# Homo sapiens A0A2I6U1K5 Electron transfer flavoprotein dehydrogenase

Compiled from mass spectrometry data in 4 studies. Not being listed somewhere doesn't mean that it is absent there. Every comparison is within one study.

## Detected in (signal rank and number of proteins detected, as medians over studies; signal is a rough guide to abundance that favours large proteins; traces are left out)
  liver microtissues; no. 450 of 1300 (1 study)
  gingival fibroblasts (Homo sapiens with Human alphaherpesvirus 1); no. 2200 of 5200 (1 study)
  coronary artery smooth muscle cells; no. 2200 of 3600 (2 studies, 2100 to 2300)